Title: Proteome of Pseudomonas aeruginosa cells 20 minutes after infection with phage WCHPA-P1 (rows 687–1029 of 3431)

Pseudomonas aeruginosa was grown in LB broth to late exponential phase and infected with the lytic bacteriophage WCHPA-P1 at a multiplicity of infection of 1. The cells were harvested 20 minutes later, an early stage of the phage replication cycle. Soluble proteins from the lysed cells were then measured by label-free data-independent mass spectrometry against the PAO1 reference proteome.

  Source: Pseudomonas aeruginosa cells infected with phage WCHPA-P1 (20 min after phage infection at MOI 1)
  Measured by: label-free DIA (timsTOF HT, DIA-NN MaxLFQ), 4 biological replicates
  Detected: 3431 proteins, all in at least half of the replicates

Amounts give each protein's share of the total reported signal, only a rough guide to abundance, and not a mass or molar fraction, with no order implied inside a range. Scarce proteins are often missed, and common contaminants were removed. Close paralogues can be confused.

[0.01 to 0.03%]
287.24866.peg.29; 287.24866.peg.32; Acetyl-coenzyme A carboxylase carboxyl transferase subunit alpha (accA) [Q9HXZ2]; N-carbamoylputrescine amidohydrolase (aguB) [Q9I6J8]; Transcriptional regulatory protein AlgP (algP) [P15276]; RNA polymerase sigma-H factor (algU) [Q06198]; Probable periplasmic serine endoprotease DegP-like (algW) [Q9HVX1]; AMB antimetabolite synthetase AmbE (ambE) [Q9I1H3]; Arginine/ornithine transport protein AotQ (aotQ) [Q9I557]; Amino-acid acetyltransferase (argA) [P22567]; Acetylglutamate kinase (argB) [Q9HTN2]; Ornithine carbamoyltransferase, anabolic (argF) [P11724]; Probable 4-deoxy-4-formamido-L-arabinose-phosphoundecaprenol deformylase ArnD (arnD) [Q9HY62]; Undecaprenyl phosphate-alpha-4-amino-4-deoxy-L-arabinose arabinosyl transferase (arnT) [Q9HY61]; N-succinylarginine dihydrolase (astB) [O50175]; Succinylglutamate desuccinylase (astE) [O50177]; ATP synthase subunit a (atpB) [Q9HT14]; ATP synthase epsilon chain (atpC) [Q9HT21]; ATP synthase subunit c (atpE) [Q9HT15]; Biotin synthase (bioB) [Q9I618]; 2-oxoisovalerate dehydrogenase subunit alpha (bkdA1) [Q9I1M2]; Outer membrane lipoprotein Blc (blc) [Q9HU76].
Cytochrome c4 (cc4) [P00106]; L-cysteine desulfhydrase Cds1 (cds1) [Q9I4R3]; Type III pantothenate kinase (coaX) [Q9HWC1]; Nicotinate-nucleotide--dimethylbenzimidazole phosphoribosyltransferase (cobT) [Q9I465]; Cytosine deaminase (codA) [Q9I680]; Cytochrome c-type biogenesis protein CycH (cycH) [Q9I3M9]; serine O-acetyltransferase (cysE) [Q9HXI6]; Siroheme synthase (cysG) [Q9I0M7]; Resistance-Nodulation-Cell Division (RND) divalent metal cation efflux membrane fusion protein CzcB (czcB) [Q9I0W1]; dCTP deaminase (dcd) [Q9HYC9]; C4-dicarboxylate transport protein 2 (dctA2) [Q9I4F5]; RNA polymerase-binding transcription factor DksA (dksA) [G3XD14]; Probable D-serine dehydratase (dsdA) [Q9HYN9]; tRNA-dihydrouridine(20/20a) synthase (dusA) [Q9I048]; tRNA-dihydrouridine(16) synthase (dusC) [Q9HZ95]; Probable GTP-binding protein EngB (engB) [Q9HT81]; GTPase Era (era) [Q9XCX8]; Response regulator ErdR (erdR) [Q9HY22]; 3-ketoacyl-CoA thiolase (fadA) [Q9HZJ3]; Nitrate-inducible formate dehydrogenase, gamma subunit (fdnI) [Q9HUZ9]; Type II secretion system protein H (fimU) [G3XCZ0]; Motility hub protein FimV (fimV) [Q9HZA6].
RNA polymerase sigma factor FliA (fliA) [P29248]; Dihydrofolate synthase/folylpolyglutamate synthase (folC) [Q9HZA8]; Bifunctional protein FolD (folD) [Q9I2U6]; GTP cyclohydrolase 1 1 (folE1) [Q9HYG8]; Fructose transport system repressor FruR (fruR) [Q9HY54]; Cell division protein FtsX (ftsX) [Q9I6B9]; Elongation factor G 2 (fusB) [Q9I244]; Glyceraldehyde-3-phosphate dehydrogenase (gap) [P27726]; Aminomethyltransferase (gcvT) [Q9HTX5]; aminomethyltransferase (gcvT2) [Q9I140]; Glycerol kinase 1 (glpK1) [Q9HY41]; Serine hydroxymethyltransferase 1 (glyA1) [Q9HTE9]; Phosphoheptose isomerase (gmhA) [Q9HVZ0]; Hydrogen cyanide synthase subunit HcnB (hcnB) [Q9I1S2]; Porphobilinogen deaminase (hemC) [Q60169]; High frequency lysogenization protein HflD homolog (hflD) [Q9I0L1]; GTPase HflX (hflX) [Q9HUM1]; 1-(5-phosphoribosyl)-5-[(5-phosphoribosylamino)methylideneamino] imidazole-4-carboxamide isomerase (hisA) [Q9HU43]; Histidinol-phosphate aminotransferase 1 (hisC1) [Q9HVX0]; Histidinol dehydrogenase (hisD) [Q9HVW9]; Phosphoribosyl-AMP cyclohydrolase (hisI) [Q9HUB7]; Chaperone protein HscA homolog (hscA) [Q51382].
Histidine utilization repressor (hutC) [Q9HU78]; Insulin-cleaving metalloproteinase outer membrane protein (icmP) [Q9HW32]; Integration host factor subunit beta (ihfB) [Q51473]; Two-component response regulator (irlR) [Q9HUS8]; IscR (iscR) [Q9HXI7]; Arabinose 5-phosphate isomerase KdsD (kdsD) [Q9HVW0]; Glutathione-regulated potassium-efflux system protein KefB (kefB) [Q9I4D1]; Probable potassium transport system protein Kup (kup) [Q9I540]; 2-isopropylmalate synthase (leuA) [Q9HXK5]; 3-isopropylmalate dehydratase large subunit (leuC) [Q9HZA3]; L-lactate dehydrogenase (lldA) [Q9I197]; L-lactate permease (lldP) [Q9HV38]; Outer-membrane lipoprotein LolB (lolB) [P42812]; Dihydrolipoyl dehydrogenase (lpdV) [Q9I1L9]; 1-acyl-sn-glycerol-3-phosphate acyltransferase (lptA) [Q9I7C1]; Lipopolysaccharide export system protein LptC (lptC) [Q9HVV8]; Lipid-A-disaccharide synthase (lpxB) [Q9HXY8]; Low specificity L-threonine aldolase (ltaE) [Q9HTF1]; Diaminopimelate decarboxylase (lysA) [P19572]; Lysine-specific permease (lysP) [Q9HVG3]; NAD-dependent malic enzyme (maeA) [Q9HYD5]; Methionine aminopeptidase (map) [Q9HXY1].
Methyl-accepting chemotaxis protein McpB (mcpB) [Q9I6V6]; Methyl-accepting chemotaxis protein McpK (mcpK) [Q9HUB1]; Methionine synthase (metH) [Q9I2Q2]; Homoserine O-succinyltransferase (metXS) [P57714]; Transcriptional regulator MexT (mexT) [Q9I0Z0]; Transcription-repair-coupling factor (mfd) [Q9HZK3]; Membrane-bound lytic murein transglycosylase F (mltF) [Q9HXN1]; tRNA 5-methylaminomethyl-2-thiouridine biosynthesis bifunctional protein MnmC (mnmC) [Q9HYF0]; Molybdopterin molybdenumtransferase (moeA2) [Q9HZH8]; UDP-N-acetylmuramate--L-alanyl-gamma-D-glutamyl-meso-2,6-diaminoheptandioate ligase (mpl) [Q9HX07]; Cell shape-determining protein MreC (mreC) [Q9HVU1]; Large-conductance mechanosensitive channel (mscL) [Q9HVH7]; Methylthioribose-1-phosphate isomerase (mtnA) [Q9HZ65]; UDP-N-acetylenolpyruvoylglucosamine reductase (murB) [Q9HZM7]; UDP-N-acetylmuramoyl-L-alanyl-D-glutamate--2,6-diaminopimelate ligase (murE) [Q59650]; L-aspartate oxidase (nadB) [Q51363]; NAD kinase (nadK) [Q9HZC0]; Respiratory nitrate reductase gamma chain (narI) [G3XD18]; Sensor protein (narX) [G3XD66]; NADH dehydrogenase (ndh) [Q9HVN9]; Na(+)/H(+) antiporter NhaB (nhaB) [Q9I2S5]; Siroheme decarboxylase NirH subunit (nirH) [P95415].
Regulatory protein NosR (nosR) [Q9HYL3]; Na(+)-translocating NADH-quinone reductase subunit B (nqrB) [Q9HZK7]; Endonuclease III (nth) [Q9HYB4]; NADH-quinone oxidoreductase subunit L (nuoL) [Q9I0J1]; Glucans biosynthesis glucosyltransferase H (opgH) [Q9HUA6]; Osmotically inducible lipoprotein OsmE (osmE) [Q9HUT7]; OmpA-like domain-containing protein (PA0078) [Q9I754]; Probable transcriptional regulator (PA0236) [Q9I6Q2]; L-cysteine transporter of ABC system FliY (PA0314) [Q9I6H7]; Insulinase family protein (PA0371) [Q9I6C3]; Tryptophan 2-monooxygenase (PA0421) [Q9I692]; UPF0312 protein PA0423 (PA0423) [Q9I690]; Nucleotide-diphospho-sugar transferase (PA0429) [Q9I688]; Phospholipid/glycerol acyltransferase domain-containing protein (PA0461) [Q9I657]; Probable molybdenum transport regulator (PA0487) [Q9I631]; Probable acyl-CoA dehydrogenase (PA0507) [Q9I611]; LemA family protein (PA0537) [Q9I5Z9]; MAPEG family protein (PA0540) [Q9I5Z6]; FAD-binding FR-type domain-containing protein (PA0545) [Q9I5Z1]; Probable enoyl-CoA hydratase/isomerase (PA0745) [Q9I5I4]; Probable acyl-CoA dehydrogenase (PA0746) [Q9I5I3]; 2-methylaconitate cis-trans isomerase PrpF (PA0793) [Q9I5E5].
Probable oxidoreductase (PA0840) [Q9I5A0]; TenA family transcriptional regulator (PA0862) [Q9I579]; Bacterial virulence domain-containing protein (PA0919) [Q9I538]; Uncharacterized protein (PA0926) [Q9I531]; DUF2058 domain-containing protein (PA0937) [Q9I521]; Hda lid domain-containing protein (PA0947) [Q9I511]; Probable dna-binding stress protein (PA0962) [Q9I4Z7]; Putative beta-barrel assembly-enhancing protease (PA1005) [Q9I4W8]; Probable heat shock protein (Hsp90 family) (PA1068) [Q9I4Q6]; Tetratricopeptide repeat protein (PA1069) [Q9I4Q5]; DUF4234 domain-containing protein (PA1126) [Q9I4K9]; Probable outer membrane protein (PA1288) [Q9I456]; Carboxypeptidase regulatory-like domain-containing protein (PA1324) [Q9I420]; Amino acid ABC transporter ATP binding protein (PA1339) [Q9I405]; Amino acid ABC transporter membrane protein (PA1340) [Q9I404]; Amino acid ABC transporter membrane protein (PA1341) [Q9I403]; Probable short-chain dehydrogenase (PA1344) [Q9I400]; Probable Resistance-Nodulation-Cell Division (RND) efflux membrane fusion protein (PA1435) [Q9I3R2]; Sensor protein (PA1438) [Q9I3Q9]; Probable plasmid partitioning protein (PA1462) [G3XCW7]; Probable purine-binding chemotaxis protein (PA1464) [G3XD72]; Probable transcriptional regulator (PA1490) [Q9I3M2].
Transmembrane protein (PA1530) [Q9I3I3]; FixH family protein (PA1550) [Q9I3G7]; Thioester reductase (TE) domain-containing protein (PA1559) [Q9I3F8]; Uncharacterized protein (PA1560) [Q9I3F7]; Type VI secretion system contractile sheath large subunit (PA1658) [Q9I367]; N-acetyltransferase (PA1679) [Q9I346]; Putative phosphoenolpyruvate synthase regulatory protein (PA1769) [Q9I2X0]; tRNA-(Ms[2]io[6]A)-hydroxylase (PA1790) [Q9I2V2]; Band 7 domain-containing protein (PA1791) [Q9I2V1]; Probable oxidoreductase (PA1833) [Q9I2R2]; Peptidase inhibitor I78 family protein (PA1969) [Q9I2D5]; Uncharacterized protein PA2026 (PA2026) [P39879]; Alcohol dehydrogenase (Zn-dependent) (PA2119) [Q9I1Z6]; Probable dehydrogenase (PA2199) [Q9I1R8]; Probable oxidoreductase (PA2491) [Q9I0Z1]; TldD/PmbA family protein (PA2529) [Q9I0V4]; Probable acyltransferase (PA2537) [Q9I0U7]; Lipoprotein (PA2581) [Q9I0Q5]; Replication-associated recombination protein A (PA2613) [Q9I0M5]; Dyp-type peroxidase C-terminal domain-containing protein (PA2765) [Q9I078]; Probable ATP-binding component of ABC transporter (PA2812) [Q9I031]; Probable transcriptional regulator (PA2834) [Q9I009].
Phospho-2-dehydro-3-deoxyheptonate aldolase (PA2843) [Q9I000]; L,D-TPase catalytic domain-containing protein (PA2854) [Q9HZZ0]; Probable chemotaxis transducer (PA2867) [Q9HZX9]; Biopolymer transporter ExbD (PA2982) [Q9HZM2]; Lipoprotein-releasing ABC transporter permease subunit (PA2988) [Q9HZL6]; Lysozyme inhibitor LprI-like N-terminal domain-containing protein (PA3021) [Q9HZI5]; Peptidase M14 carboxypeptidase A domain-containing protein (PA3054) [Q9HZF4]; DUF1329 domain-containing protein (PA3081) [Q9HZC7]; Mce/MlaD domain-containing protein (PA3213) [Q9HZ27]; ABC-type transport auxiliary lipoprotein component domain-containing protein (PA3214) [Q9HZ26]; Probable ATP-dependent helicase (PA3297) [Q9HYU6]; Probable transcriptional regulator (PA3341) [Q9HYQ4]; RND efflux pump membrane fusion protein barrel-sandwich domain-containing protein (PA3402) [Q9HYK2]; DUF2790 domain-containing protein (PA3412) [Q9HYJ3]; Cys-tRNA(Pro)/Cys-tRNA(Cys) deacylase (PA3580) [G3XCT4]; Glutamate synthase domain-containing protein (PA3602) [Q9HY24]; DUF4197 domain-containing protein (PA3675) [Q9HXW5]; TIGR00266 family protein (PA3696) [Q9HXU4]; Tellurite resistance TerB family protein (PA3712) [Q9HXS9]; AAA family ATPase (PA3728) [Q9HXR4]; DUF1449 family protein (PA3730) [Q9HXR2]; HTH cro/C1-type domain-containing protein (PA3804) [Q9HXJ3].
Nucleoid-associated protein PA3849 (PA3849) [Q9HXF7]; SnoaL-like domain-containing protein (PA3856) [Q9HXF0]; Probable amino acid binding protein (PA3865) [Q9HXE1]; Pyocin protein (PA3866) [Q9HXE0]; Probable transcriptional regulator (PA3895) [Q9HXB8]; Probable 2-hydroxyacid dehydrogenase (PA3896) [Q9HXB7]; Endonuclease/exonuclease/phosphatase domain-containing protein (PA3958) [Q9HX58]; Probable transcriptional regulator (PA3965) [Q9HX51]; Lytic murein transglycosylase (PA3992) [Q9HX28]; Putative 3-methyladenine DNA glycosylase (PA4010) [Q9HX17]; Probable aldehyde dehydrogenase (PA4022) [Q9HX05]; VTT domain-containing protein (PA4029) [Q9HWZ8]; FecR protein domain-containing protein (PA4035) [Q9HWZ2]; Lipoprotein (PA4058) [Q9HWX0]; Probable sulfite or nitrite reductase (PA4130) [Q9HWQ1]; SH3b domain-containing protein (PA4154) [Q9HWM7]; Probable AMP-binding enzyme (PA4198) [Q9HWI3]; Probable major facilitator superfamily (MFS) transporter (PA4233) [Q9HWG1]; AAA+ ATPase domain-containing protein (PA4322) [Q9HW79]; Membrane protein FxsA (PA4387) [Q9HW17]; Corrinoid adenosyltransferase (PA4399) [Q9HW07]; Penicillin-binding protein activator (PA4423) [Q9HVZ2].
Probable oxidoreductase (PA4434) [Q9HVY1]; Metalloprotease TldD (PA4474) [Q9HVU7]; DUF2138 domain-containing protein (PA4491) [Q9HVT0]; DUF541 domain-containing protein (PA4495) [Q9HVS6]; Probable binding protein component of ABC transporter (PA4496) [Q9HVS5]; Dipeptide-binding protein (PA4500) [Q9HVS1]; Probable permease of ABC transporter (PA4504) [Q9HVR7]; ABC-type dipeptide transporter (PA4505) [Q9HVR6]; CreA protein (PA4564) [Q9HVM0]; Peptidase M48 domain-containing protein (PA4632) [Q9HVF9]; Probable TonB-dependent receptor (PA4675) [Q9HVC0]; Carbonic anhydrase (PA4676) [Q9HVB9]; Probable aminotransferase (PA4715) [Q9HV83]; DUF748 domain-containing protein (PA4735) [Q9HV64]; Probable acyl-CoA thiolase (PA4785) [Q9HV23]; Probable short-chain dehydrogenase (PA4786) [Q9HV22]; DUF4136 domain-containing protein (PA4793) [Q9HV15]; SUI1 domain-containing protein (PA4840) [Q9HUX0]; Oxaloacetate decarboxylase (PA4872) [Q9HUU1]; Phosphate starvation-inducible protein (PA4874) [Q9HUT9]; Probable short-chain dehydrogenase (PA4907) [Q9HUQ6]; ABC-type transport auxiliary lipoprotein component domain-containing protein (PA4963) [Q9HUK2].
DUF3298 domain-containing protein (PA4972) [Q9HUJ3]; SPOR domain-containing protein (PA5052) [Q9HUC7]; Probable permease of ABC transporter (PA5075) [Q9HUA8]; Outer membrane protein assembly factor BamE domain-containing protein (PA5108) [Q9HU75]; Phosphatidic acid phosphatase type 2/haloperoxidase domain-containing protein (PA5194) [Q9HTZ5]; Probable secretion pathway ATPase (PA5210) [Q9HTY0]; Probable binding protein component of ABC iron transporter PA5217 (PA5217) [Q9HTX3]; Probable FAD-dependent monooxygenase (PA5221) [Q9HTW9]; Probable ATP-binding/permease fusion ABC transporter (PA5231) [Q9HTV9]; Probable oxidoreductase (PA5234) [Q9HTV6]; Cytochrome c domain-containing protein (PA5248) [Q9HTU6]; Probable ATP-binding component of ABC transporter (PA5252) [Q9HTU2]; Heme biosynthesis operon protein HemX (PA5258) [Q9HTT7]; DUF484 family protein (PA5279) [G3XD70]; Probable transcriptional regulator (PA5301) [Q9HTQ3]; Probable oxidoreductase (PA5309) [Q9HTP5]; Probable binding protein component of ABC dipeptide transporter (PA5317) [Q9HTN7]; DUF4870 domain-containing protein (PA5333) [Q9HTM4]; YicC family protein (PA5335) [Q9HTM3]; Secreted protein (PA5414) [Q9HTF0]; Probable transcriptional regulator (PA5428) [Q9HTD8]; D-methionine ABC transporter membrane protein (PA5504) [Q9HT69].
HTH rpiR-type domain-containing protein (PA5506) [Q9HT67]; Probable transporter (PA5510) [Q9HT63]; Probable potassium efflux transporter (PA5518) [Q9HT55]; HotDog ACOT-type domain-containing protein (PA5519) [Q9HT54]; Probable short-chain dehydrogenase (PA5521) [Q9HT52]; Probable MFS dicarboxylate transporter (PA5530) [Q9HT43]; DNA topoisomerase 4 subunit A (parC) [Q9HUK1]; DNA topoisomerase 4 subunit B (parE) [Q9HUJ8]; Methyl-accepting chemotaxis protein PctA (pctA) [G3XD24]; Erythronate-4-phosphate dehydrogenase (pdxB) [Q9I3W9]; Bifunctional chorismate mutase/prephenate dehydratase (pheA) [Q9HZ67]; Phenylalanine--tRNA ligase alpha subunit (pheS) [Q9I0A3]; Aromatic-amino-acid aminotransferase (phhC) [P43336]; HTH-type transcriptional regulatory protein TyrR (phhR) [Q9I572]; Two-component response regulator PhoP (phoP) [Q9I4F9]; Type IV pilus assembly protein PilF (pilF) [Q9HXJ2]; Type IV pilus inner membrane component PilM (pilM) [G3XD28]; Fimbrial assembly protein PilQ (pilQ) [P34750]; Response regulator protein PilR (pilR) [Q00934]; Type IV pilus retractation ATPase PilT (pilT) [P24559]; PmbA protein (pmbA) [Q9HVU9]; Nicotinate phosphoribosyltransferase 1 (pncB1) [Q9HUP4].
Phosphoenolpyruvate carboxylase (ppc) [Q9HXV3]; Gamma-glutamyl phosphate reductase (proA) [Q9HX20]; Pyrroline-5-carboxylate reductase (proC) [P22008]; 2-methylisocitrate lyase (prpB) [Q9I5E2]; mannose-1-phosphate guanylyltransferase (pslB) [Q9I1N7]; Transcriptional regulator PsrA (psrA) [Q9HZJ9]; Phosphate import ATP-binding protein PstB (pstB) [Q51546]; N5-carboxyaminoimidazole ribonucleotide synthase (purK) [P72158]; Phosphoribosylformylglycinamidine cyclo-ligase (purM) [Q9I513]; Dihydroorotase (pyrC) [P72170]; Dihydroorotase-like protein (pyrC') [Q51551]; S-adenosylmethionine:tRNA ribosyltransferase-isomerase (queA) [Q9HXH8]; Acyl-homoserine lactone acylase QuiP (quiP) [Q9I4U2]; Recombination-associated protein RdgC (rdgC) [Q9HYX7]; DNA helicase RecQ (recQ) [Q9HYQ1]; ATP-dependent RNA helicase RhlB (rhlB) [Q9HXE5]; ATP-dependent RNA helicase RhlE (rhlE) [Q9I689]; GTP cyclohydrolase-2 (ribA) [Q9HWY1]; Riboflavin biosynthesis protein RibD (ribD) [Q9HWX2]; Ribosomal protein uS12 methylthiotransferase RimO (rimO) [Q9I541]; 23S rRNA (guanosine-2'-O-)-methyltransferase RlmB (rlmB) [Q9HUM8]; Ribosomal RNA large subunit methyltransferase K/L (rlmL) [Q9HZG0].
Ribosome modulation factor (rmf) [Q9HZF9]; dTDP-glucose 4,6-dehydratase (rmlB) [Q9HU24]; RoxR (roxR) [Q9HVS8]; RNA pyrophosphohydrolase (rppH) [Q9X4P2]; Small ribosomal subunit protein uS12 (rpsL) [Q9HWD0]; Regulatory protein RsaL (rsaL) [G3XD78]; Ribosomal RNA small subunit methyltransferase A (rsmA) [Q9I5U5]; Ribosomal RNA small subunit methyltransferase B (rsmB) [Q9I7A9]; L-serine dehydratase (sdaA) [Q9I139]; tRNA 2-selenouridine synthase (selU) [Q9I382]; Phosphoserine aminotransferase (serC) [Q9HZ66]; Soluble lytic transglycosylase B (sltB1) [Q9HX24]; Chromosome partition protein Smc (smc) [Q9I3I6]; Chromosome partitioning protein Soj (soj) [Q9HT11]; Spermidine-binding periplasmic protein SpuE (spuE) [Q9I6J0]; Stringent starvation protein A (sspA) [Q9HVY7]; Queuine tRNA-ribosyltransferase (tgt) [Q9HXH9]; tRNA sulfurtransferase (thiI) [Q9HU66]; Thymidylate synthase (thyA) [Q9I6F1]; Trk system potassium uptake protein TrkA (trkA) [Q9I7B0]; tRNA (guanine-N(7)-)-methyltransferase (trmB) [Q9I6B3]; tRNA (cytidine/uridine-2'-O-)-methyltransferase TrmJ (trmJ) [Q9HXI5].
Anthranilate phosphoribosyltransferase (trpD) [P20574]; Thioredoxin (trxA) [Q9X2T1]; Type VI secretion system sheath protein TssC1 (tssC1) [Q9I748]; Ubiquinone biosynthesis protein UbiU (ubiU) [Q9HXA0]; Ubiquinone biosynthesis protein UbiV (ubiV) [Q9HXA1]; UvrABC system protein A (uvrA) [Q9HWG0]; DNA 3'-5' helicase (uvrD) [G3XD04]; cAMP-activated global transcriptional regulator Vfr (vfr) [P55222]; Lipopolysaccharide heptosyltransferase 1 (waaC) [Q9HUF5]; UDP-glucose:(Heptosyl) LPS alpha 1,3-glucosyltransferase WaaG (waaG) [Q9HUF6]; Alpha-1,3-rhamnosyltransferase WapR (wapR) [Q9HUG5]; Probable chemotaxis transducer (wspA) [Q9HXT3]; Xanthine phosphoribosyltransferase (xpt) [Q9HTQ6].